## ngs Notochord granular surface in Danio rerio

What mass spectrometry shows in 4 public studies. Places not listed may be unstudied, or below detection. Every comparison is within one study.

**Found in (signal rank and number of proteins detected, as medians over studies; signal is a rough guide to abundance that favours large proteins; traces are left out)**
larva; no. 140 of 6000 (1 study)
larval trunk; no. 200 of 5700 (1 study)
embryo; no. 590 of 4600 (2 studies, 200 to 980)